Title: Small molecules in untreated human keratinocyte lines, reversed-phase LC-MS negative mode

Three cultured human keratinocyte lines (BS4, HAHA and PAK) were grown without cytokines and their cell extracts were profiled by reversed-phase liquid chromatography with quadrupole time-of-flight mass spectrometry in negative ion mode. These untreated cells are the baseline in a study of how the psoriasis-related cytokines TNF-alpha, IL-17A and IFN-gamma reshape keratinocyte metabolism.

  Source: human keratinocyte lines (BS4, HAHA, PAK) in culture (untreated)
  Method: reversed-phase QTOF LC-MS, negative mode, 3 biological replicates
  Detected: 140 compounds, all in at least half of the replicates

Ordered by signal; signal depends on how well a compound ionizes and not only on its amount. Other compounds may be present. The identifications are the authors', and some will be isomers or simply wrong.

  Pyroglutamic acid
  Citric acid
  UDP-N-acetylgalactosamine
  Isocitric acid
  3-Methyl-2-oxovaleric acid
  Leucine
  Isoleucine
  Phenylalanine
  4-Methyl-2-oxovaleric acid
  Tryptophan
  Threonine or N-Acetylserine
  Glutamic acid
  Glutathione
  Glutathione disulfide
  Malic acid
  AMP
  3-Hydroxy-3-methylglutaric acid
  cis-Aconitic acid
  trans-Aconitic acid
  Palmitic acid
  Tyrosine
  Stearic acid
  Dehydroascorbic acid
  Succinic acid
  Oleic acid or Vaccenic acid
  Elaidic acid
  Inosine
  N-Acetylglutamic acid
  Histidine
  Adenine
  Methylmalonic acid
  ADP-glucose
  Xylose
  Arabinose
  Gluconic acid
  Lyxose
  Gulonic acid
  GDP-fucose
  gamma-Linolenic acid
  alpha-Linolenic acid
  GMP
  Maleic acid
  GDP-mannose
  Deoxycytidine
  dGMP
  Aspartic acid
  N-Acetylalanine
  NAD+
  Sebacic acid
  Cytidine
  FAD
  Xanthine
  Palmitoleic acid
  Pantothenic acid
  Phosphoethanolamine
  Myristic acid
  Guanosine
  Azelaic acid
  N-Acetylmethionine
  Linoleic acid
  N-Acetylneuraminic acid
  Uric acid
  Methionine
  2-Hydroxy-3-methylbutyric acid
  5'-Methylthioadenosine
  Fumaric acid
  Glucose 6-phosphate
  Citramalic acid
  UMP
  S-Adenosylhomocysteine
  Pyruvic acid
  Fructose
  Arginine
  Phenyl acetate
  Hydroxyphenyllactic acid
  4-Nitrocatechol
  Mannose 6-phosphate or Galactose 1-phosphate
  Glucose 1-phosphate
  SM 18:1;O2/24:0
  Glucuronic acid
  Galacturonic acid
  Heptadecanoic acid
  Folic acid
  Uridine
  N-Acetylleucine
  Suberic acid
  5-Hydroxytryptophan
  LPC 16:0
  Salicylic acid
  Orotic acid
  Ophthalmic acid
  Ethylmalonic acid
  Thymine
  3-Methylglutaric acid or Adipic acid
  Monomethyl glutaric acid
  2-Methylglutaric acid
  Galactaric acid
  Glucaric acid
  gamma-Glutamylcysteine
  Uracil-5-carboxylic acid
  Tricarballylic acid
  Phthalic acid
  dGTP
  Lauric acid
  Arachidonic acid
  LPE 18:0
  Hypoxanthine
  N-Acetylcysteine
  Pimelic acid
  3-Methyladipic acid
  Lignoceric acid
  FA 20:1
  Nervonic acid
  Glutaric acid
  dGDP
  ADP-ribose
  Decanoic acid
  Myristoleic acid
  Dephospho-CoA
  12-Hydroxydodecanoic acid
  Terephthalic acid
  Tartaric acid
  Cortisol
  Citraconic acid
  Urocanic acid
  Guanine
  Arachidic acid
  5'-Deoxyadenosine
  Behenic acid
  Phytanic acid
  Itaconic acid
  Biotin
  Xanthosine 5'-phosphate
  Hexacosanoic acid
  FA 23:0
  Xanthosine
  Serine
  Erucic acid
  Kynurenine
  FA 13:0

Pyroglutamic acid leads, followed by the citric acid cycle intermediate citrate, the nucleotide sugar UDP-N-acetylgalactosamine and isocitrate, then branched-chain amino acids and their keto acids, and glutathione. Pyroglutamic acid can partly form from glutamine or glutamate during analysis.